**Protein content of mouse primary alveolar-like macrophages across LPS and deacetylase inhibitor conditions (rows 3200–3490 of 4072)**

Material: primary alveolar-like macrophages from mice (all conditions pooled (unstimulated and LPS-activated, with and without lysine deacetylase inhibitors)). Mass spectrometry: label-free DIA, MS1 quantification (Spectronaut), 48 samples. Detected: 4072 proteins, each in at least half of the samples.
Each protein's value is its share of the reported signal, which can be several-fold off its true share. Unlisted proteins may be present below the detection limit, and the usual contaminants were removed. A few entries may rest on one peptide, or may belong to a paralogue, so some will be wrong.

* Clpb (Mitochondrial disaggregase) [Q60649] | 26 ppm
* Htatip2 (Protein HTATIP2) [Q9Z2G9] | 26 ppm
* Fam3a (Protein FAM3A) [Q9D8T0] | 26 ppm
* Ago2 (Protein argonaute-2) [Q8CJG0] | 26 ppm
* Ndufa11 (NADH dehydrogenase [ubiquinone] 1 alpha subcomplex subunit 11) [Q9D8B4] | 26 ppm
* Htt (Huntingtin) [P42859] | 26 ppm
* Acad10 (Acyl-CoA dehydrogenase family member 10) [Q8K370] | 26 ppm
* Pgm2l1 (Glucose 1,6-bisphosphate synthase) [Q8CAA7] | 26 ppm
* Osbpl3 (Oxysterol-binding protein-related protein 3) [Q9DBS9] | 26 ppm
* Itsn1 (Intersectin-1) [Q9Z0R4] | 26 ppm
* Tars2 (Threonine--tRNA ligase, mitochondrial) [Q3UQ84] | 26 ppm
* Ppm1b (Protein phosphatase 1B) [P36993] | 26 ppm
* Gstm2 (Glutathione S-transferase Mu 2) [P15626] | 26 ppm
* Nol11 (Nucleolar protein 11) [Q8BJW5] | 26 ppm
* Eps15 (Epidermal growth factor receptor substrate 15) [P42567] | 26 ppm
* Znf800 (Zinc finger protein 800) [Q0VEE6] | 26 ppm
* Phf8/Phf2 (Histone lysine demethylase PHF8) [Q80TJ7] | 25 ppm
* Rybp (RING1 and YY1-binding protein) [Q8CCI5] | 25 ppm
* Dhx8 (ATP-dependent RNA helicase DHX8) [A2A4P0] | 25 ppm
* Fnbp4 (Formin-binding protein 4) [Q6ZQ03] | 25 ppm
* Pomk (Protein O-mannose kinase) [Q3TUA9] | 25 ppm
* Glo1 (Lactoylglutathione lyase) [Q9CPU0] | 25 ppm
* Cisd1 (CDGSH iron-sulfur domain-containing protein 1) [Q91WS0] | 25 ppm
* Osgep (tRNA N6-adenosine threonylcarbamoyltransferase) [Q8BWU5] | 25 ppm
* Drap1 (Dr1-associated corepressor) [Q9D6N5] | 25 ppm
* Snx7 (Sorting nexin-7) [Q9CY18] | 25 ppm
* Arfgap1 (ADP-ribosylation factor GTPase-activating protein 1) [Q9EPJ9] | 25 ppm
* Ehmt2 (Histone-lysine N-methyltransferase EHMT2) [Q9Z148] | 25 ppm
* Akap10 (A-kinase anchor protein 10, mitochondrial) [O88845] | 25 ppm
* Mt1 (Metallothionein-1) [P02802] | 25 ppm
* Nop10 (H/ACA ribonucleoprotein complex subunit 3) [Q9CQS2] | 25 ppm
* Parvg (Gamma-parvin) [Q9ERD8] | 25 ppm
* Pip4k2a/Pip4k2b (Phosphatidylinositol 5-phosphate 4-kinase type-2 alpha) [O70172] | 25 ppm
* Fcgr3 (Low affinity immunoglobulin gamma Fc region receptor III) [P08508] | 25 ppm
* Rpp25l (Ribonuclease P protein subunit p25-like protein) [Q99JH1] | 25 ppm
* Cdc42ep4 (Cdc42 effector protein 4) [Q9JM96] | 25 ppm
* Bcas3 (BCAS3 microtubule associated cell migration factor) [Q8CCN5] | 25 ppm
* Pola1 (DNA polymerase alpha catalytic subunit) [P33609] | 25 ppm
* Stt3a (Dolichyl-diphosphooligosaccharide--protein glycosyltransferase subunit STT3A) [P46978] | 25 ppm
* Xrcc6 (X-ray repair cross-complementing protein 6) [P23475] | 25 ppm
* Rsrc2 (Arginine/serine-rich coiled-coil protein 2) [A2RTL5] | 25 ppm
* Atl3 (Atlastin-3) [Q91YH5] | 25 ppm
* Myo9b (Unconventional myosin-IXb) [Q9QY06] | 25 ppm
* Akap8l (A-kinase anchor protein 8-like) [Q9R0L7] | 25 ppm
* Braf (Serine/threonine-protein kinase B-raf) [P28028] | 25 ppm
* Pus1 (Pseudouridylate synthase 1 homolog) [Q9WU56] | 25 ppm
* Ireb2 (Iron-responsive element-binding protein 2) [Q811J3] | 25 ppm
* Jund (Transcription factor JunD) [P15066] | 25 ppm
* Rps6kc1 (Ribosomal protein S6 kinase delta-1) [Q8BLK9] | 25 ppm
* Pelp1 (Proline-, glutamic acid- and leucine-rich protein 1) [Q9DBD5] | 25 ppm
* Kmt5a (N-lysine methyltransferase KMT5A) [Q2YDW7] | 25 ppm
* Znf385a (Zinc finger protein 385A) [Q8VD12] | 25 ppm
* Cisd3 (CDGSH iron-sulfur domain-containing protein 3, mitochondrial) [B1AR13] | 25 ppm
* Tnfrsf9 (Tumor necrosis factor receptor superfamily member 9) [P20334] | 25 ppm
* Mad1l1 (Mitotic spindle assembly checkpoint protein MAD1) [Q9WTX8] | 25 ppm
* Hmgn1 (Non-histone chromosomal protein HMG-14) [P18608] | 25 ppm
* Mov10 (Putative helicase MOV-10) [P23249] | 25 ppm
* Micall2 (MICAL-like protein 2) [Q3TN34] | 24 ppm
* Cog7 (Conserved oligomeric Golgi complex subunit 7) [Q3UM29] | 24 ppm
* Mapre2 (Microtubule-associated protein RP/EB family member 2) [Q8R001] | 24 ppm
* Scamp1 (Secretory carrier-associated membrane protein 1) [Q8K021] | 24 ppm
* Mphosph10 (U3 small nucleolar ribonucleoprotein protein MPP10) [Q810V0] | 24 ppm
* Cog5 (Conserved oligomeric Golgi complex subunit 5) [Q8C0L8] | 24 ppm
* Pfn2 (Profilin-2) [Q9JJV2] | 24 ppm
* Nenf (Neudesin) [Q9CQ45] | 24 ppm
* Cdc42bpb (Serine/threonine-protein kinase MRCK beta) [Q7TT50] | 24 ppm
* Ppp1r12c (Protein phosphatase 1 regulatory subunit 12C) [Q3UMT1] | 24 ppm
* Bnip1 (Vesicle transport protein SEC20) [Q6QD59] | 24 ppm
* Arfgef1 (Brefeldin A-inhibited guanine nucleotide-exchange protein 1) [G3X9K3] | 24 ppm
* Eml2 (Echinoderm microtubule-associated protein-like 2) [Q7TNG5] | 24 ppm
* Scimp (SLP adapter and CSK-interacting membrane protein) [Q3UU41] | 24 ppm
* Aldh6a1 (Methylmalonate-semialdehyde/malonate-semialdehyde dehydrogenase [acylating], mitochondrial) [Q9EQ20] | 24 ppm
* Cirbp (Cold-inducible RNA-binding protein) [P60824] | 24 ppm
* Ube4a (Ubiquitin conjugation factor E4 A) [E9Q735] | 24 ppm
* Tbc1d9b (TBC1 domain family member 9B) [Q5SVR0] | 24 ppm
* Rcn2 (Reticulocalbin-2) [Q8BP92] | 24 ppm
* Brd7 (Bromodomain-containing protein 7) [O88665] | 24 ppm
* Sun1 (SUN domain-containing protein 1) [Q9D666] | 24 ppm
* Ddx41 (Probable ATP-dependent RNA helicase DDX41) [Q91VN6] | 24 ppm
* Cd86 (T-lymphocyte activation antigen CD86) [P42082] | 24 ppm
* Elf1 (ETS-related transcription factor Elf-1) [Q60775] | 24 ppm
* Cuta (Protein CutA) [Q9CQ89] | 24 ppm
* Nrdc (Nardilysin) [Q8BHG1] | 24 ppm
* Mark2 (Serine/threonine-protein kinase MARK2) [Q05512] | 24 ppm
* Exosc1 (Exosome complex component CSL4) [Q9DAA6] | 24 ppm
* Cpox (Oxygen-dependent coproporphyrinogen-III oxidase, mitochondrial) [P36552] | 24 ppm
* Opa1 (Dynamin-like GTPase OPA1, mitochondrial) [P58281] | 24 ppm
* Tsr2 (Pre-rRNA-processing protein TSR2 homolog) [Q8C8T8] | 24 ppm
* Natd1 (Protein NATD1) [Q9DBW3] | 24 ppm
* Skap2 (Src kinase-associated phosphoprotein 2) [Q3UND0] | 24 ppm
* Exoc3 (Exocyst complex component 3) [Q6KAR6] | 24 ppm
* Thoc3 (THO complex subunit 3) [Q8VE80] | 24 ppm
* Sec61g (Protein transport protein Sec61 subunit gamma) [P60060] | 24 ppm
* Ppp4r1 (Serine/threonine-protein phosphatase 4 regulatory subunit 1) [Q8K2V1] | 24 ppm
* Tmem63a (Mechanosensitive cation channel TMEM63A) [Q91YT8] | 24 ppm
* Src (Proto-oncogene tyrosine-protein kinase Src) [P05480] | 24 ppm
* Rai14 (Ankycorbin) [Q9EP71] | 24 ppm
* Scfd1 (Sec1 family domain-containing protein 1) [Q8BRF7] | 24 ppm
* Rab3gap1 (Rab3 GTPase-activating protein catalytic subunit) [Q80UJ7] | 24 ppm
* Sgpl1 (Sphingosine-1-phosphate lyase 1) [Q8R0X7] | 24 ppm
* Septin10 (Septin-10) [Q8C650] | 24 ppm
* Mrpl16 (Large ribosomal subunit protein uL16m) [Q99N93] | 24 ppm
* Agpat4 (1-acyl-sn-glycerol-3-phosphate acyltransferase delta) [Q8K4X7] | 24 ppm
* Oas2 (2'-5'-oligoadenylate synthase 2) [E9Q9A9] | 23 ppm
* Mrpl37 (Large ribosomal subunit protein mL37) [Q921S7] | 23 ppm
* Phf11 (PHD finger protein 11) [A6H5X4] | 23 ppm
* Tmem209 (Transmembrane protein 209) [Q8BRG8] | 23 ppm
* Ccdc91 (Coiled-coil domain-containing protein 91) [Q9D8L5] | 23 ppm
* Mrps30 (Large ribosomal subunit protein mL65) [Q9D0G0] | 23 ppm
* Scly (Selenocysteine lyase) [Q9JLI6] | 23 ppm
* Tfrc (Transferrin receptor protein 1) [Q62351] | 23 ppm
* Gne (Bifunctional UDP-N-acetylglucosamine 2-epimerase/N-acetylmannosamine kinase) [Q91WG8] | 23 ppm
* Sirpa (Tyrosine-protein phosphatase non-receptor type substrate 1) [P97797] | 23 ppm
* Kcmf1 (E3 ubiquitin-protein ligase KCMF1) [Q80UY2] | 23 ppm
* Was (Actin nucleation-promoting factor WAS) [P70315] | 23 ppm
* Ggact (Gamma-glutamylaminecyclotransferase) [Q923B0] | 23 ppm
* Clasp2 (CLIP-associating protein 2) [Q8BRT1] | 23 ppm
* Slc35e1 (Solute carrier family 35 member E1) [Q8CD26] | 23 ppm
* Mgat1 (Alpha-1,3-mannosyl-glycoprotein 2-beta-N-acetylglucosaminyltransferase) [P27808] | 23 ppm
* Serpine1 (Plasminogen activator inhibitor 1) [P22777] | 23 ppm
* Tprkb (EKC/KEOPS complex subunit Tprkb) [Q8QZZ7] | 23 ppm
* Nadk2 (NAD kinase 2, mitochondrial) [Q8C5H8] | 23 ppm
* Exoc8 (Exocyst complex component 8) [Q6PGF7] | 23 ppm
* Nckap5l (Nck-associated protein 5-like) [Q6GQX2] | 23 ppm
* Sgpp1 (Sphingosine-1-phosphate phosphatase 1) [Q9JI99] | 23 ppm
* Lmbrd1 (Lysosomal cobalamin transport escort protein LMBD1) [Q8K0B2] | 23 ppm
* Timm17b (Mitochondrial import inner membrane translocase subunit Tim17-B) [Q9Z0V7] | 23 ppm
* Mri1 (Methylthioribose-1-phosphate isomerase) [Q9CQT1] | 23 ppm
* Soat1 (Sterol O-acyltransferase 1) [Q61263] | 23 ppm
* Pacs1 (Phosphofurin acidic cluster sorting protein 1) [Q8K212] | 23 ppm
* Tor1aip2 (Torsin-1A-interacting protein 2, isoform IFRG15) [Q9ER81] | 23 ppm
* Ankrd13a (Ankyrin repeat domain-containing protein 13A) [Q80UP5] | 23 ppm
* Prpf18 (Pre-mRNA-splicing factor 18) [Q8BM39] | 23 ppm
* Mrps24 (Small ribosomal subunit protein uS3m) [Q9CQV5] | 23 ppm
* Hmgcs1 (Hydroxymethylglutaryl-CoA synthase, cytoplasmic) [Q8JZK9] | 23 ppm
* Cdkn1a (Cyclin-dependent kinase inhibitor 1) [P39689] | 23 ppm
* Stn1 (CST complex subunit STN1) [Q8K2X3] | 23 ppm
* Setd7 (Histone-lysine N-methyltransferase SETD7) [Q8VHL1] | 23 ppm
* Gemin7 (Gem-associated protein 7) [Q9CWY4] | 23 ppm
* Mtpap (Poly(A) RNA polymerase, mitochondrial) [Q9D0D3] | 23 ppm
* Zw10 (Centromere/kinetochore protein zw10 homolog) [O54692] | 23 ppm
* Wdr12 (Ribosome biogenesis protein WDR12) [Q9JJA4] | 23 ppm
* Fn1 (Fibronectin) [P11276] | 23 ppm
* Syf2 (Pre-mRNA-splicing factor SYF2) [Q9D198] | 23 ppm
* Mlxip (MLX-interacting protein) [Q2VPU4] | 23 ppm
* Abr (Active breakpoint cluster region-related protein) [Q5SSL4] | 23 ppm
* Stt3b (Dolichyl-diphosphooligosaccharide--protein glycosyltransferase subunit STT3B) [Q3TDQ1] | 23 ppm
* Klc2 (Kinesin light chain 2) [O88448] | 23 ppm
* Cert1 (Ceramide transfer protein) [Q9EQG9] | 23 ppm
* Arfgef2 (Brefeldin A-inhibited guanine nucleotide-exchange protein 2) [A2A5R2] | 23 ppm
* Ythdf1 (YTH domain-containing family protein 1) [P59326] | 23 ppm
* Med10 (Mediator of RNA polymerase II transcription subunit 10) [Q9CXU0] | 23 ppm
* Rnmt (mRNA cap guanine-N(7) methyltransferase) [Q9D0L8] | 23 ppm
* Lsm4 (U6 snRNA-associated Sm-like protein LSm4) [Q9QXA5] | 23 ppm
* Fas (Tumor necrosis factor receptor superfamily member 6) [P25446] | 22 ppm
* Parp12 (Protein mono-ADP-ribosyltransferase PARP12) [Q8BZ20] | 22 ppm
* Dpm1 (Dolichol-phosphate mannosyltransferase subunit 1) [O70152] | 22 ppm
* Ampd3 (AMP deaminase 3) [O08739] | 22 ppm
* Hectd3 (E3 ubiquitin-protein ligase HECTD3) [Q3U487] | 22 ppm
* Arf5 (ADP-ribosylation factor 5) [P84084] | 22 ppm
* Itga6 (Integrin alpha-6) [Q61739] | 22 ppm
* Pds5a (Sister chromatid cohesion protein PDS5 homolog A) [Q6A026] | 22 ppm
* Stat6 (Signal transducer and transcription activator 6) [P52633] | 22 ppm
* Cbx8 (Chromobox protein homolog 8) [Q9QXV1] | 22 ppm
* Gdpd1 (Lysophospholipase D GDPD1) [Q9CRY7] | 22 ppm
* Elp1 (Elongator complex protein 1) [Q7TT37] | 22 ppm
* Ska2 (SKA complex subunit 2) [Q9CR46] | 22 ppm
* Pogz (Pogo transposable element with ZNF domain) [Q8BZH4] | 22 ppm
* Fadd (FAS-associated death domain protein) [Q61160] | 22 ppm
* Mrpl22 (Large ribosomal subunit protein uL22m) [Q8BU88] | 22 ppm
* Stard5 (StAR-related lipid transfer protein 5) [Q9EPQ7] | 22 ppm
* Abtb3 (Ankyrin repeat- and BTB/POZ domain-containing protein 3) [Q6GQW0] | 22 ppm
* Snx30 (Sorting nexin-30) [Q8CE50] | 22 ppm
* Crtc3 (CREB-regulated transcription coactivator 3) [Q91X84] | 22 ppm
* Akap1 (A-kinase anchor protein 1, mitochondrial) [O08715] | 22 ppm
* Pwp1 (Periodic tryptophan protein 1 homolog) [Q99LL5] | 22 ppm
* Rbm34 (RNA-binding protein 34) [Q8C5L7] | 22 ppm
* Sidt2 (SID1 transmembrane family member 2) [Q8CIF6] | 22 ppm
* Kcnab2 (Voltage-gated potassium channel subunit beta-2) [P62482] | 22 ppm
* Pkn2 (Serine/threonine-protein kinase N2) [Q8BWW9] | 22 ppm
* D17h6s53e (Uncharacterized protein C6orf47 homolog) [Q9Z1R4] | 22 ppm
* Cgas (Cyclic GMP-AMP synthase) [Q8C6L5] | 22 ppm
* Anln (Anillin) [Q8K298] | 22 ppm
* Ndufs7 (NADH dehydrogenase [ubiquinone] iron-sulfur protein 7, mitochondrial) [Q9DC70] | 22 ppm
* Nol10 (Nucleolar protein 10) [Q5RJG1] | 22 ppm
* Dgcr8 (Microprocessor complex subunit DGCR8) [Q9EQM6] | 22 ppm
* Dhodh (Dihydroorotate dehydrogenase (quinone), mitochondrial) [O35435] | 22 ppm
* Gcc1 (GRIP and coiled-coil domain-containing protein 1) [Q9D4H2] | 22 ppm
* Pafah1b1 (Platelet-activating factor acetylhydrolase IB subunit beta) [P63005] | 22 ppm
* Mindy2 (Ubiquitin carboxyl-terminal hydrolase MINDY-2) [Q6PDI6] | 21 ppm
* Mrpl32 (Large ribosomal subunit protein bL32m) [Q9DCI9] | 21 ppm
* Lclat1 (Lysocardiolipin acyltransferase 1) [Q3UN02] | 21 ppm
* Ghdc (GH3 domain-containing protein) [Q99J23] | 21 ppm
* Pomp (Proteasome maturation protein) [Q9CQT5] | 21 ppm
* Mrpl33 (Large ribosomal subunit protein bL33m) [Q9CQP0] | 21 ppm
* Mknk1 (MAP kinase-interacting serine/threonine-protein kinase 1) [O08605] | 21 ppm
* Nop53 (Ribosome biogenesis protein NOP53) [Q8BK35] | 21 ppm
* Znhit3 (Zinc finger HIT domain-containing protein 3) [Q9CQK1] | 21 ppm
* Ssna1 (Microtubule nucleation factor SSNA1) [Q9JJ94] | 21 ppm
* Cdc42ep2 (Cdc42 effector protein 2) [Q8JZX9] | 21 ppm
* Arrdc1 (Arrestin domain-containing protein 1) [Q99KN1] | 21 ppm
* Zmiz2 (Zinc finger MIZ domain-containing protein 2) [Q8CIE2] | 21 ppm
* Rab32 (Ras-related protein Rab-32) [Q9CZE3] | 21 ppm
* Spcs1 (Signal peptidase complex subunit 1) [Q9D958] | 21 ppm
* Bysl (Bystin) [O54825] | 21 ppm
* Wdr74 (WD repeat-containing protein 74) [Q8VCG3] | 21 ppm
* Vps26c (Vacuolar protein sorting-associated protein 26C) [O35075] | 21 ppm
* Cd14 (Monocyte differentiation antigen CD14) [P10810] | 21 ppm
* Ptbp2 (Polypyrimidine tract-binding protein 2) [Q91Z31] | 21 ppm
* Ankrd17 (Ankyrin repeat domain-containing protein 17) [Q99NH0] | 21 ppm
* Ppp6r1 (Serine/threonine-protein phosphatase 6 regulatory subunit 1) [Q7TSI3] | 21 ppm
* Sbf1 (Myotubularin-related protein 5) [Q6ZPE2] | 21 ppm
* Dnajc1 (DnaJ homolog subfamily C member 1) [Q61712] | 21 ppm
* Ap5z1 (AP-5 complex subunit zeta-1) [Q3U829] | 21 ppm
* Aaas (Aladin) [P58742] | 21 ppm
* Kif20a (Kinesin-like protein KIF20A) [P97329] | 21 ppm
* Tbc1d5 (TBC1 domain family member 5) [Q80XQ2] | 21 ppm
* Fn3krp (Ketosamine-3-kinase) [Q8K274] | 21 ppm
* Smyd5 (Protein-lysine N-trimethyltransferase SMYD5) [Q3TYX3] | 21 ppm
* Prp4k (Serine/threonine-protein kinase PRP4 homolog) [Q61136] | 21 ppm
* Atp2a3 (Sarcoplasmic/endoplasmic reticulum calcium ATPase 3) [Q64518] | 21 ppm
* Slc7a6os (Probable RNA polymerase II nuclear localization protein SLC7A6OS) [Q7TPE5] | 21 ppm
* Zwilch (Protein zwilch homolog) [Q8R060] | 21 ppm
* Rrp8 (Ribosomal RNA-processing protein 8) [Q9DB85] | 21 ppm
* Zfr (Zinc finger RNA-binding protein) [O88532] | 21 ppm
* Max (Protein max) [P28574] | 21 ppm
* Kif23 (Kinesin-like protein KIF23) [E9Q5G3] | 21 ppm
* Akap9 (A-kinase anchor protein 9) [Q70FJ1] | 21 ppm
* Pfkm (ATP-dependent 6-phosphofructokinase, muscle type) [P47857] | 21 ppm
* Avl9 (Late secretory pathway protein AVL9 homolog) [Q80U56] | 20 ppm
* Naa25 (N-alpha-acetyltransferase 25, NatB auxiliary subunit) [Q8BWZ3] | 20 ppm
* Utp14a (U3 small nucleolar RNA-associated protein 14 homolog A) [Q640M1] | 20 ppm
* Prkca (Protein kinase C alpha type) [P20444] | 20 ppm
* Rras (Ras-related protein R-Ras) [P10833] | 20 ppm
* Gpatch8 (G patch domain-containing protein 8) [A2A6A1] | 20 ppm
* Repin1 (DNA-binding protein REPIN1) [Q5U4E2] | 20 ppm
* Tbc1d1 (TBC1 domain family member 1) [Q60949] | 20 ppm
* Tpx2 (Targeting protein for Xklp2) [A2APB8] | 20 ppm
* C1qbp (Complement component 1 Q subcomponent-binding protein, mitochondrial) [O35658] | 20 ppm
* Lnpk (Endoplasmic reticulum junction formation protein lunapark) [Q7TQ95] | 20 ppm
* Arl6ip4 (ADP-ribosylation factor-like protein 6-interacting protein 4) [Q9JM93] | 20 ppm
* Srbd1 (S1 RNA-binding domain-containing protein 1) [Q497V5] | 20 ppm
* Sms (Spermine synthase) [P97355] | 20 ppm
* Mrto4 (mRNA turnover protein 4 homolog) [Q9D0I8] | 20 ppm
* Cybc1 (Cytochrome b-245 chaperone 1) [Q3TYS2] | 20 ppm
* Cdan1 (Codanin-1) [Q8CC12] | 20 ppm
* Xiap (E3 ubiquitin-protein ligase XIAP) [Q60989] | 20 ppm
* Cyria (CYFIP-related Rac1 interactor A) [Q8BHZ0] | 20 ppm
* Slc7a1 (High affinity cationic amino acid transporter 1) [Q09143] | 20 ppm
* Atg5 (Autophagy protein 5) [Q99J83] | 20 ppm
* Gtpbp4 (GTP-binding protein 4) [Q99ME9] | 20 ppm
* Agpat5 (1-acyl-sn-glycerol-3-phosphate acyltransferase epsilon) [Q9D1E8] | 20 ppm
* Rrp12 (RRP12-like protein) [Q6P5B0] | 20 ppm
* Snap47 (Synaptosomal-associated protein 47) [Q8R570] | 20 ppm
* Mob1b (MOB kinase activator 1B) [Q8BPB0] | 20 ppm
* Q8C708 (Transmembrane protein C16orf54 homolog) | 20 ppm
* Uimc1 (BRCA1-A complex subunit RAP80) [Q5U5Q9] | 20 ppm
* Cdkn2aip (CDKN2A-interacting protein) [Q8BI72] | 20 ppm
* Trmt5 (tRNA (guanine(37)-N(1))-methyltransferase) [Q9D0C4] | 20 ppm
* Cnot1 (CCR4-NOT transcription complex subunit 1) [Q6ZQ08] | 20 ppm
* Znf598 (E3 ubiquitin-protein ligase ZNF598) [Q80YR4] | 20 ppm
* Erlec1 (Endoplasmic reticulum lectin 1) [Q8VEH8] | 20 ppm
* Higd1a (HIG1 domain family member 1A, mitochondrial) [Q9JLR9] | 20 ppm
* Rps6ka4 (Ribosomal protein S6 kinase alpha-4) [Q9Z2B9] | 20 ppm
* H2bc21 (Histone H2B type 2-E) [Q64524] | 20 ppm
* Phip (PH-interacting protein) [Q8VDD9] | 20 ppm
* Bcl2l11 (Bcl-2-like protein 11) [O54918] | 19 ppm
* Cyb5r1 (NADH-cytochrome b5 reductase 1) [Q9DB73] | 19 ppm
* Ccdc167 (Coiled-coil domain-containing protein 167) [Q9D162] | 19 ppm
* Ift22 (Intraflagellar transport protein 22 homolog) [Q9DAI2] | 19 ppm
* Mospd2 (Motile sperm domain-containing protein 2) [Q9CWP6] | 19 ppm
* Cdkn2d (Cyclin-dependent kinase 4 inhibitor D) [Q60773] | 19 ppm
* Ccl5 (C-C motif chemokine 5) [P30882] | 19 ppm
* Sh3bp2 (SH3 domain-binding protein 2) [Q06649] | 19 ppm
* Rex1bd (Required for excision 1-B domain-containing protein) [Q9CYZ6] | 19 ppm
* Ep300 (Histone acetyltransferase p300) [B2RWS6] | 19 ppm
* Trim2/Trim3 (Tripartite motif-containing protein 2) [Q9ESN6] | 19 ppm
* Vps45 (Vacuolar protein sorting-associated protein 45) [P97390] | 19 ppm
* Ipo9 (Importin-9) [Q91YE6] | 19 ppm
* Mrs2 (Magnesium transporter MRS2 homolog, mitochondrial) [Q5NCE8] | 19 ppm
* Naa40 (N-alpha-acetyltransferase 40) [Q8VE10] | 19 ppm
* Tex2 (Testis-expressed protein 2) [Q6ZPJ0] | 19 ppm
* Agk (Acylglycerol kinase, mitochondrial) [Q9ESW4] | 19 ppm
* Vps33a (Vacuolar protein sorting-associated protein 33A) [Q9D2N9] | 19 ppm
* Copz2 (Coatomer subunit zeta-2) [Q9JHH9] | 19 ppm
* Trmt10c (tRNA methyltransferase 10 homolog C) [Q3UFY8] | 19 ppm
* Otud4 (OTU domain-containing protein 4) [B2RRE7] | 19 ppm
* Snx15 (Sorting nexin-15) [Q91WE1] | 19 ppm
* Rbm5 (RNA-binding protein 5) [Q91YE7] | 19 ppm
* Synrg (Synergin gamma) [Q5SV85] | 19 ppm
* Nsd2 (Histone-lysine N-methyltransferase NSD2) [Q8BVE8] | 19 ppm